B3KTJ9 (cDNA FLJ38393 fis, clone FEBRA2007212) in Homo sapiens

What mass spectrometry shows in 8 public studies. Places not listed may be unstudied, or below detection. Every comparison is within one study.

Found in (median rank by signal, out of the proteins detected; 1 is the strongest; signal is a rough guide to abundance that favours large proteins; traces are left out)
  gingival fibroblasts (Homo sapiens with Human alphaherpesvirus 1); #250 of 5200 (1 study)
  T2 cells; #560 of 4700 (1 study)
  craniopharyngioma; #1300 of 5300 (1 study)
  hTERT-BJ-5ta fibroblasts; #950 of 2300 (1 study)
  coronary artery smooth muscle cells; #1800 of 3600 (2 studies, 1700 to 1900)

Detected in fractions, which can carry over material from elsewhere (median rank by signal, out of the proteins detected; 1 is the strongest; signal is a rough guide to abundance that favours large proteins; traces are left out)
  monocyte-derived macrophages, cell surface; #110 of 890 (1 study)

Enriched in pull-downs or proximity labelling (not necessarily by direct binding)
  anti-FLAG (FLAG-TCF7L1) pull-down vs IgG control — chromatin immunoprecipitates from doxycycline-induced human H9-TCF7L1 embryonic stem cells — 13x (n=3)